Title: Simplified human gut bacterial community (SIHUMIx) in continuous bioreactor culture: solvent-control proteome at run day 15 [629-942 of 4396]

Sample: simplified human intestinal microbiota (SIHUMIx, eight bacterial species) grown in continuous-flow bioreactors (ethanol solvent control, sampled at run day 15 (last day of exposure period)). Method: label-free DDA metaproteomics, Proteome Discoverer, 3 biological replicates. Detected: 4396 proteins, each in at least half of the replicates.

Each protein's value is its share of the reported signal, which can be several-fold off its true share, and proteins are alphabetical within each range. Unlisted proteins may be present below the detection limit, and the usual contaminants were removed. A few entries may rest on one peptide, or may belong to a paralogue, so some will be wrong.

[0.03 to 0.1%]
Symbol,Name,Organism
ackA,Acetate kinase,Bacteroides thetaiotaomicron
atpG,ATP synthase gamma chain,Bacteroides thetaiotaomicron
BT_0312,2-oxoisovalerate dehydrogenase beta subunit OS,Bacteroides thetaiotaomicron
BT_0409,Putative short-chain dehydrogenase OS,Bacteroides thetaiotaomicron
BT_0909,"von Willebrand factor-like, type A OS",Bacteroides thetaiotaomicron
BT_2976,Peptidyl-prolyl cis-trans isomerase OS,Bacteroides thetaiotaomicron
BT_3043,Putative xylanase OS,Bacteroides thetaiotaomicron
BT_3361a,DUF4254 domain-containing protein,Bacteroides thetaiotaomicron
BT_3758,Acetylornithine aminotransferase OS,Bacteroides thetaiotaomicron
BT_4307,Putative glycogen synthase OS,Bacteroides thetaiotaomicron
BT_4327,DUF4836 family protein,Bacteroides thetaiotaomicron
clpP,ATP-dependent Clp protease proteolytic subunit,Bacteroides thetaiotaomicron
gatZ,"D-tagatose-1,6-bisphosphate aldolase subunit GatZ",Escherichia coli
ligA,DNA ligase,Bacteroides thetaiotaomicron
rpsU,30S ribosomal protein S21 OS,Bacteroides thetaiotaomicron

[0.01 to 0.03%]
Id,Description,Matched species
A0A6P1YUR6,Carbon monoxide dehydrogenase OS,
A0A6P1YV13,30S ribosomal protein S1 OS,
A0A6P1YV69,Asp23/Gls24 family envelope stress response protein OS,
A0A6P1YV90,Elongation factor G OS,
A0A6P1YVC9,Carbamoyl-phosphate synthase pyrimidine-specific large chain OS,
A0A6P1YVQ3,ABC transporter substrate-binding protein OS,
A0A6P1YX19,Trigger factor OS,
A0A6P1YX50,Pentapeptide repeat-containing protein OS,
A0A6P1YXF8,Molecular chaperone HtpG OS,
A0A6P1YY96,ABC transporter substrate-binding protein OS,
A0A6P1YZ24,Bifunctional protein FolD OS,
A0A6P1YZA6,V-type ATPase subunit OS,
A0A6P1YZZ9,CBM_X2 domain-containing protein OS,
A0A6P1Z0T6,Rubrerythrin family protein OS,
A0A6P1Z174,Elongation factor G OS,
A0A6P1Z1A3,50S ribosomal protein L7/L12 OS,
A0A6P1Z3V4,RNA-binding transcriptional accessory protein OS,
A0A6P1Z401,HU family DNA-binding protein OS,
A0A6P1Z419,30S ribosomal protein S4 OS,
A0A6P1Z4G0,50S ribosomal protein L23 OS,
A0A6P1Z4H2,50S ribosomal protein L5 OS,
A0A6P1Z4J9,L-lactate dehydrogenase OS,
A0A6P1Z5T3,BMP family ABC transporter substrate-binding protein OS,
A0A6P1Z5U1,Branched-chain-amino-acid transaminase OS,
A0A6P1Z6G0,ABC transporter permease OS,
A0A6P1Z765,DNA-directed RNA polymerase subunit alpha OS,
A0A6P1Z833,50S ribosomal protein L4 OS,
A0A6P1Z8F8,Carbohydrate ABC transporter permease OS,
A0A6P1Z8V3,ABC transporter substrate-binding protein OS,
A0A6P1Z9M4,AAA family ATPase OS,
A0A6P1Z9P3,Formate dehydrogenase subunit alpha OS,
A0A6P1ZAI3,Cell division protein FtsZ OS,
A0A6P1ZAX3,Stage 0 sporulation protein A homolog OS,
A0A6P1ZBS2,Glycogen synthase OS,
ahpC,Alkyl hydroperoxide reductase C,Escherichia coli
ANACAC_00256,Acetyl-CoA C-acetyltransferase OS,Anaerostipes caccae
ANACAC_00400,Basic membrane protein OS,Anaerostipes caccae
ANACAC_00611,Phage_sheath_1 domain-containing protein OS,Anaerostipes caccae
ANACAC_00641,Bacterial pre-peptidase domain protein OS,Anaerostipes caccae
ANACAC_02969,3-aminobutyryl-CoA ammonia-lyase,Anaerostipes caccae
ANACAC_03043,"ABC transporter, substrate-binding protein, family 3 OS",Anaerostipes caccae
argF',N-succinylornithine carbamoyltransferase,Bacteroides thetaiotaomicron
asnS,Asparagine--tRNA ligase OS,Clostridium butyricum
atpD,ATP synthase subunit beta,Escherichia coli
atpE,ATP synthase subunit c,Bacteroides thetaiotaomicron
atpF,ATP synthase subunit b,Bacteroides thetaiotaomicron
atpH,ATP synthase subunit delta,Bacteroides thetaiotaomicron
BT_0157,DUF4251 domain-containing protein,Bacteroides thetaiotaomicron
BT_0177,Lipoprotein,Bacteroides thetaiotaomicron
BT_0236,Dipeptidyl-peptidase OS,Bacteroides thetaiotaomicron
BT_0251,Dolichol-phosphate mannosyltransferase OS,Bacteroides thetaiotaomicron
BT_0256,Uncharacterized protein,Bacteroides thetaiotaomicron
BT_0279,Lipoprotein,Bacteroides thetaiotaomicron
BT_0311,Dihydrolipoamide acetyltransferase component of pyruvate dehydrogenase complex OS,Bacteroides thetaiotaomicron
BT_0350,Xylulose kinase (Xylulokinase) OS,Bacteroides thetaiotaomicron
BT_0356,Aldose 1-epimerase OS,Bacteroides thetaiotaomicron
BT_0369,"Endo-1,4-beta-xylanase D OS",Bacteroides thetaiotaomicron
BT_0374,AAA-ATPase_like domain-containing protein OS,Bacteroides thetaiotaomicron
BT_0428,Phenylacetate-coenzyme A ligase OS,Bacteroides thetaiotaomicron
BT_0452,SusC homolog OS,Bacteroides thetaiotaomicron
BT_0486,Altronate hydrolase OS,Bacteroides thetaiotaomicron
BT_0539,Putative Na+/sulphate transporter OS,Bacteroides thetaiotaomicron
BT_0571,Phenylacetate-coenzyme A ligase OS,Bacteroides thetaiotaomicron
BT_0573,"Lipoprotein protein, putative OS",Bacteroides thetaiotaomicron
BT_0574,RNA polymerase Rpb6,Bacteroides thetaiotaomicron
BT_0577,LysM-repeat protein OS,Bacteroides thetaiotaomicron
BT_0591,DUF3078 domain-containing protein,Bacteroides thetaiotaomicron
BT_0627,Probable transcriptional regulatory protein BT_0627,Bacteroides thetaiotaomicron
BT_0700,GTP pyrophosphokinase OS,Bacteroides thetaiotaomicron
BT_0761,DUF3352 domain-containing protein,Bacteroides thetaiotaomicron
BT_0769,TIGR02453 family protein,Bacteroides thetaiotaomicron
BT_0773,Alpha-amylase 3 OS,Bacteroides thetaiotaomicron
BT_0875,Beta-ureidopropionase OS,Bacteroides thetaiotaomicron
BT_0876,Putative deiminase OS,Bacteroides thetaiotaomicron
BT_0882,GTP cyclohydrolase 1 type 2 homolog OS,Bacteroides thetaiotaomicron
BT_0888,AMP nucleosidase OS,Bacteroides thetaiotaomicron
BT_0904,Protein BatD,Bacteroides thetaiotaomicron
BT_0925,"ABC transporter, ATP-binding protein OS",Bacteroides thetaiotaomicron
BT_0938,Uncharacterized protein,Bacteroides thetaiotaomicron
BT_1033,"1,4-beta-mannosyl-N-acetylglucosamine phosphorylase",Bacteroides thetaiotaomicron
BT_1039,SusD homolog OS,Bacteroides thetaiotaomicron
BT_1042,SusC homolog OS,Bacteroides thetaiotaomicron
BT_1058,Two-component system sensor histidine kinase OS,Bacteroides thetaiotaomicron
BT_1069,ParB domain-containing protein OS,Bacteroides thetaiotaomicron
BT_1077,Putative aspartate aminotransferase OS,Bacteroides thetaiotaomicron
BT_1192,Putative xylanase OS,Bacteroides thetaiotaomicron
BT_1207,Glycerate dehydrogenase (NADH-dependent) OS,Bacteroides thetaiotaomicron
BT_1210,Cytochrome D ubiquinol oxidase subunit I OS,Bacteroides thetaiotaomicron
BT_1235,AraC-type transcription regulator OS,Bacteroides thetaiotaomicron
BT_1294,"Glycogen [starch] synthase, glycosyltransferase OS",Bacteroides thetaiotaomicron
BT_1300,DUF2764 domain-containing protein,Bacteroides thetaiotaomicron
BT_1311,RNA polymerase sigma factor rpoD (Sigma-A) OS,Bacteroides thetaiotaomicron
BT_1317,Riboflavin synthase alpha chain OS,Bacteroides thetaiotaomicron
BT_1331,DUF4494 domain-containing protein,Bacteroides thetaiotaomicron
BT_1350,"CDP-glucose 4,6-dehydratase OS",Bacteroides thetaiotaomicron
BT_1359,Tetratricopeptide repeat family protein OS,Bacteroides thetaiotaomicron
BT_1370,NAD dependent nucleotide-diphosphate-sugar epimerase OS,Bacteroides thetaiotaomicron
BT_1439,SusD homolog OS,Bacteroides thetaiotaomicron
BT_1452,Putative outer membrane protein OS,Bacteroides thetaiotaomicron
BT_1477,Fucose isomerase,Bacteroides thetaiotaomicron
BT_1500,Ribonuclease G OS,Bacteroides thetaiotaomicron
BT_1530,Putative outer membrane protein OprM OS,Bacteroides thetaiotaomicron
BT_1536,ABC transporter permease OS,Bacteroides thetaiotaomicron
BT_1549,Dipeptidase OS,Bacteroides thetaiotaomicron
BT_1636,Arylsulfatase OS,Bacteroides thetaiotaomicron
BT_1642,AAA-ATPase_like domain-containing protein OS,Bacteroides thetaiotaomicron
BT_1737,Putative secreted protein OS,Bacteroides thetaiotaomicron
BT_1757,Fructokinase OS,Bacteroides thetaiotaomicron
BT_1759,"Levanase (2,6-beta-D-fructofuranosidase) OS",Bacteroides thetaiotaomicron
BT_1760,Glycoside hydrolase family 32 OS,Bacteroides thetaiotaomicron
BT_1762,SusD homolog OS,Bacteroides thetaiotaomicron
BT_1763,SusC homolog OS,Bacteroides thetaiotaomicron
BT_1769,"Putative alpha-1,2-mannosidase OS",Bacteroides thetaiotaomicron
BT_1782,Putative phosphoesterase OS,Bacteroides thetaiotaomicron
BT_1784,Uncharacterized protein,Bacteroides thetaiotaomicron
BT_1799,Putative vitamin B12 receptor OS,Bacteroides thetaiotaomicron
BT_1878,"Putative alpha-1,2-mannosidase OS",Bacteroides thetaiotaomicron
BT_1881,Purine nucleoside phosphorylase OS,Bacteroides thetaiotaomicron
BT_1911,7-alpha-hydroxysteroid dehydrogenase OS,Bacteroides thetaiotaomicron
BT_1956,Putative cell surface protein OS,Bacteroides thetaiotaomicron
BT_1972,Phosphoenolpyruvate synthase/pyruvate phosphate dikinase OS,Bacteroides thetaiotaomicron
BT_2001,Zinc metalloprotease OS,Bacteroides thetaiotaomicron
BT_2041,Bacterial Ig-like domain (Group 2),Bacteroides thetaiotaomicron
BT_2049,Transcriptional regulator OS,Bacteroides thetaiotaomicron
BT_2058,Putative isoprenyl synthetase OS,Bacteroides thetaiotaomicron
BT_2074,Ketol-acid reductoisomerase OS,Bacteroides thetaiotaomicron
BT_2085,Putative succinyl-diaminopimelate desuccinylase OS,Bacteroides thetaiotaomicron
BT_2117,"Outer membrane protein, putative OS",Bacteroides thetaiotaomicron
BT_2142,MlaD domain-containing protein OS,Bacteroides thetaiotaomicron
BT_2146,4-alpha-glucanotransferase OS,Bacteroides thetaiotaomicron
BT_2154,Putative long-chain-fatty-acid--CoA ligase OS,Bacteroides thetaiotaomicron
BT_2156,Putative sugar phosphate isomerase/epimerase OS,Bacteroides thetaiotaomicron
BT_2212,"Magnesium chelatase, subunit I, putative ATPase OS",Bacteroides thetaiotaomicron
BT_2239,Carboxyl-terminal protease OS,Bacteroides thetaiotaomicron
BT_2274,Uncharacterized protein,Bacteroides thetaiotaomicron
BT_2354,DGQHR domain-containing protein,Bacteroides thetaiotaomicron
BT_2564,AhpC/TSA family protein,Bacteroides thetaiotaomicron
BT_2620,Alpha-glucosidase OS,Bacteroides thetaiotaomicron
BT_2630,Endo/exonuclease/phosphatase domain-containing protein OS,Bacteroides thetaiotaomicron
BT_2676,OMP_b-brl domain-containing protein OS,Bacteroides thetaiotaomicron
BT_2686,Putative cation efflux transporter OS,Bacteroides thetaiotaomicron
BT_2743,Putative aminopeptidase OS,Bacteroides thetaiotaomicron
BT_2757,L-asparaginase II OS,Bacteroides thetaiotaomicron
BT_2818,SusC homolog OS,Bacteroides thetaiotaomicron
BT_2819,SusD homolog OS,Bacteroides thetaiotaomicron
BT_2850,Putative two-component system sensor histidine kinase OS,Bacteroides thetaiotaomicron
BT_2910,Transcriptional regulator OS,Bacteroides thetaiotaomicron
BT_2924,Acetyl-CoA synthetase OS,Bacteroides thetaiotaomicron
BT_2945,UDP-N-acetyl-D-mannosamine dehydrogenase OS,Bacteroides thetaiotaomicron
BT_3082,"2,6-beta-D-fructofuranosidase OS",Bacteroides thetaiotaomicron
BT_3117,2-dehydropantoate 2-reductase OS,Bacteroides thetaiotaomicron
BT_3169,Alpha-xylosidase OS,Bacteroides thetaiotaomicron
BT_3184,L-aspartate oxidase OS,Bacteroides thetaiotaomicron
BT_3233,Galactose mutarotase-like protein OS,Bacteroides thetaiotaomicron
BT_3247,DUF2723 domain-containing protein,Bacteroides thetaiotaomicron
BT_3254,Dipeptidyl peptidase IV OS,Bacteroides thetaiotaomicron
BT_3306,Putative sugar isomerase OS,Bacteroides thetaiotaomicron
BT_3311,SusD homolog OS,Bacteroides thetaiotaomicron
BT_3312,Glucosylceramidase OS,Bacteroides thetaiotaomicron
BT_3331,SusD homolog OS,Bacteroides thetaiotaomicron
BT_3335,Carb-bd_dom_fam9 domain-containing protein OS,Bacteroides thetaiotaomicron
BT_3336,UDP-N-acetylglucosamine acetyltransferase OS,Bacteroides thetaiotaomicron
BT_3407,ABC transporter ATP-binding protein OS,Bacteroides thetaiotaomicron
BT_3409,Cysteine desulfurase OS,Bacteroides thetaiotaomicron
BT_3413,DUF5723 domain-containing protein OS,Bacteroides thetaiotaomicron
BT_3465,"Two-component system sensor histidine kinase/response regulator, hybrid (One-component system) OS",Bacteroides thetaiotaomicron
BT_3526,Glutaminase OS,Bacteroides thetaiotaomicron
BT_3559,Endonuclease/exonuclease/phosphatase family OS,Bacteroides thetaiotaomicron
BT_3567,Periplasmic beta-glucosidase OS,Bacteroides thetaiotaomicron
BT_3568,SusD homolog OS,Bacteroides thetaiotaomicron
BT_3574,Outer membrane protein beta-barrel domain-containing protein,Bacteroides thetaiotaomicron
BT_3622,Glycoside transferase family 2 OS,Bacteroides thetaiotaomicron
BT_3649,Putative modulator of DNA gyrase OS,Bacteroides thetaiotaomicron
BT_3676,BNR repeat-containing family member,Bacteroides thetaiotaomicron
BT_3679,IPT/TIG domain-containing protein OS,Bacteroides thetaiotaomicron
BT_3680,SusC homolog OS,Bacteroides thetaiotaomicron
BT_3714,Phospholipid/glycerol acyltransferase OS,Bacteroides thetaiotaomicron
BT_3745,PCMD domain-containing protein OS,Bacteroides thetaiotaomicron
BT_3788,SusC homolog OS,Bacteroides thetaiotaomicron
BT_3802,Peptidyl-prolyl cis-trans isomerase OS,Bacteroides thetaiotaomicron
BT_3806,Translocation and assembly module TamB C-terminal domain-containing protein,Bacteroides thetaiotaomicron
BT_3821,Methylenetetrahydrofolate reductase OS,Bacteroides thetaiotaomicron
BT_3868,Beta-N-acetylhexosaminidase OS,Bacteroides thetaiotaomicron
BT_3874,DUF4488 domain-containing protein OS,Bacteroides thetaiotaomicron
BT_3905,Putative alkaline protease aprF OS,Bacteroides thetaiotaomicron
BT_3912,Chromosome segregation protein SMC,Bacteroides thetaiotaomicron
BT_3959,SusD homolog OS,Bacteroides thetaiotaomicron
BT_3998,GTP pyrophosphokinase OS,Bacteroides thetaiotaomicron
BT_4005,NigD-like C-terminal domain-containing protein,Bacteroides thetaiotaomicron
BT_4039,SusC homolog OS,Bacteroides thetaiotaomicron
BT_4049,Putative ArgK protein with ATPase and kinase domains OS,Bacteroides thetaiotaomicron
BT_4108,Glycoside hydrolase family 15 OS,Bacteroides thetaiotaomicron
BT_4109,Pectinesterase OS,Bacteroides thetaiotaomicron
BT_4126,Flavoprotein OS,Bacteroides thetaiotaomicron
BT_4155,Pectate lyase OS,Bacteroides thetaiotaomicron
BT_4167,Fasciclin domain protein,Bacteroides thetaiotaomicron
BT_4174,"Glycosyl hydrolase, family 88 OS",Bacteroides thetaiotaomicron
BT_4187,Exo-poly-alpha-D-galacturonosidase OS,Bacteroides thetaiotaomicron
BT_4205,Acyl-[acyl-carrier-protein]--UDP-N-acetylglucosamine O-acyltransferase OS,Bacteroides thetaiotaomicron
BT_4212,Putative LemA protein OS,Bacteroides thetaiotaomicron
BT_4218,"Phosphate starvation-inducible protein, PhoH OS",Bacteroides thetaiotaomicron
BT_4239,DUF3256 family protein,Bacteroides thetaiotaomicron
BT_4259,Carboxy-terminal processing protease OS,Bacteroides thetaiotaomicron
BT_4331,Putative methyltransferase OS,Bacteroides thetaiotaomicron
BT_4382,DUF4831 family protein,Bacteroides thetaiotaomicron
BT_4386,Hypoxanthine phosphoribosyltransferase OS,Bacteroides thetaiotaomicron
BT_4456,Putative electron transport protein OS,Bacteroides thetaiotaomicron
BT_4457,LUD_dom domain-containing protein OS,Bacteroides thetaiotaomicron
BT_4503,MaoC-like domain-containing protein OS,Bacteroides thetaiotaomicron
BT_4517,Type I site-specific deoxyribonuclease OS,Bacteroides thetaiotaomicron
BT_4553,NAD-dependent epimerase/dehydratase OS,Bacteroides thetaiotaomicron
BT_4595,DUF5606 domain-containing protein OS,Bacteroides thetaiotaomicron
BT_4599,Putative transcriptional regulator OS,Bacteroides thetaiotaomicron
BT_4628,ATP-dependent helicase OS,Bacteroides thetaiotaomicron
BT_4660,SusC homolog OS,Bacteroides thetaiotaomicron
BT_p548231,Chromosome-partitioning ATPase OS,Bacteroides thetaiotaomicron
BT_p548235,Fido domain-containing protein OS,Bacteroides thetaiotaomicron
CLORAM_00018,Uncharacterized protein,Thomasclavelia ramosa
CLORAM_01053,PTS system fructose IIA component OS,Thomasclavelia ramosa
CLORAM_01086,Phosphocarrier protein HPr OS,Thomasclavelia ramosa
CLORAM_02526,PTS sugar transporter subunit IIB OS,Thomasclavelia ramosa
clpX,ATP-dependent Clp protease ATP-binding subunit ClpX,Bacteroides thetaiotaomicron
cmk,Cytidylate kinase,Bacteroides thetaiotaomicron
cysD,Sulfate adenylyltransferase subunit 2,Bacteroides thetaiotaomicron
dapA,4-hydroxy-tetrahydrodipicolinate synthase OS,Bacteroides thetaiotaomicron
dapF,Diaminopimelate epimerase,Bacteroides thetaiotaomicron
dapL,LL-diaminopimelate aminotransferase,Bacteroides thetaiotaomicron
dnaK,Chaperone protein DnaK,Escherichia coli
dps,DNA protection during starvation protein,Escherichia coli
etfA,Electron transfer flavoprotein FAD-binding domain protein OS,Anaerostipes caccae
ettA,Energy-dependent translational throttle protein EttA OS,Bacteroides thetaiotaomicron
fabI,Enoyl-[acyl-carrier-protein] reductase [NADH] FabI,Escherichia coli
folD,Bifunctional protein FolD,Bacteroides thetaiotaomicron
ftsZ,Cell division protein FtsZ OS,Bacteroides thetaiotaomicron
fusA,Elongation factor G OS,Clostridium butyricum
gap,Glyceraldehyde-3-phosphate dehydrogenase OS,Clostridium butyricum
glpK,Glycerol kinase OS,Clostridium butyricum
glsB,Glycine N(alpha)-acyltransferase,Bacteroides thetaiotaomicron
gmd,"GDP-mannose 4,6-dehydratase OS",Bacteroides thetaiotaomicron
groEL,Chaperonin GroEL,Escherichia coli
grpE,Protein GrpE,Bacteroides thetaiotaomicron
hflX,GTPase HflX,Bacteroides thetaiotaomicron
hisG,ATP phosphoribosyltransferase,Bacteroides thetaiotaomicron
hppA,Putative K(+)-stimulated pyrophosphate-energized sodium pump,Bacteroides thetaiotaomicron
hup,DNA-binding protein HU OS,Thomasclavelia ramosa
hupA,DNA-binding protein HU-alpha,Escherichia coli
infA,Translation initiation factor IF-1,Bacteroides thetaiotaomicron
ispG,4-hydroxy-3-methylbut-2-en-1-yl diphosphate synthase (flavodoxin),Bacteroides thetaiotaomicron
kduI1,4-deoxy-L-threo-5-hexosulose-uronate ketol-isomerase 1,Bacteroides thetaiotaomicron
licA,Lichenan-specific phosphotransferase enzyme IIA component OS,Thomasclavelia ramosa
lpxD,UDP-3-O-acylglucosamine N-acyltransferase,Bacteroides thetaiotaomicron
lysS,Lysine--tRNA ligase,Escherichia coli
malE,Maltose/maltodextrin-binding periplasmic protein,Escherichia coli
menD,2-succinyl-5-enolpyruvyl-6-hydroxy-3-cyclohexene-1-carboxylate synthase,Bacteroides thetaiotaomicron
metK,S-adenosylmethionine synthase,Bacteroides thetaiotaomicron
nifJ,Pyruvate synthase OS,Thomasclavelia ramosa
nifJ,Pyruvate:ferredoxin (Flavodoxin) oxidoreductase OS,Clostridium butyricum
nusG,Transcription termination/antitermination protein NusG OS,Bacteroides thetaiotaomicron
panC,Pantothenate synthetase,Bacteroides thetaiotaomicron
pdxJ,Pyridoxine 5'-phosphate synthase,Bacteroides thetaiotaomicron
pgk,Phosphoglycerate kinase OS,Thomasclavelia ramosa
pgl,6-phosphogluconolactonase OS,Bacteroides thetaiotaomicron
pheT,Phenylalanine--tRNA ligase beta subunit OS,Clostridium butyricum
polA,DNA polymerase I OS,Bacteroides thetaiotaomicron
ppdK,"Pyruvate, phosphate dikinase OS",Thomasclavelia ramosa
ppdK,"Pyruvate, phosphate dikinase OS",Anaerostipes caccae
proC,Pyrroline-5-carboxylate reductase OS,Bacteroides thetaiotaomicron
pta,Phosphate acetyltransferase,Escherichia coli
purE,N5-carboxyaminoimidazole ribonucleotide mutase OS,Bacteroides thetaiotaomicron
pykA,Pyruvate kinase II,Escherichia coli
pykF,Pyruvate kinase I,Escherichia coli
pyrF,Orotidine 5'-phosphate decarboxylase,Bacteroides thetaiotaomicron
pyrI,Aspartate carbamoyltransferase regulatory chain,Bacteroides thetaiotaomicron
rhaD,Rhamnulose-1-phosphate aldolase,Bacteroides thetaiotaomicron
ribBA,Riboflavin biosynthesis protein RibBA,Bacteroides thetaiotaomicron
rplE,Large ribosomal subunit protein uL5,Escherichia coli
rplF,Large ribosomal subunit protein uL6,Escherichia coli
rplT,Large ribosomal subunit protein bL20,Escherichia coli
rpmG,Large ribosomal subunit protein bL33,Bacteroides thetaiotaomicron
rpmI,Large ribosomal subunit protein bL35,Bacteroides thetaiotaomicron
rpsB,Small ribosomal subunit protein uS2,Escherichia coli
rpsD,30S ribosomal protein S4 OS,Anaerostipes caccae
rpsD,Small ribosomal subunit protein uS4,Escherichia coli
rpsD,30S ribosomal protein S4 OS,Clostridium butyricum
rpsF,30S ribosomal protein S6 OS,Thomasclavelia ramosa
rpsG,Small ribosomal subunit protein uS7,Escherichia coli
rpsN,Small ribosomal subunit protein uS14,Bacteroides thetaiotaomicron
rpsO,30S ribosomal protein S15 OS,Clostridium butyricum
rpsT,Small ribosomal subunit protein bS20,Bacteroides thetaiotaomicron
rpsU,Small ribosomal subunit protein bS21,Escherichia coli
rsmH,Ribosomal RNA small subunit methyltransferase H,Bacteroides thetaiotaomicron
serS,Serine--tRNA ligase,Escherichia coli
ssb,Single-stranded DNA-binding protein,Bacteroides thetaiotaomicron
sucD,Succinate--CoA ligase,Bacteroides thetaiotaomicron
tsaD,tRNA N6-adenosine threonylcarbamoyltransferase,Bacteroides thetaiotaomicron
tuf,Elongation factor Tu OS,Clostridium butyricum
ung,Uracil-DNA glycosylase,Bacteroides thetaiotaomicron
uxuA,Mannonate dehydratase,Bacteroides thetaiotaomicron
ygeY,Uncharacterized protein YgeY,Escherichia coli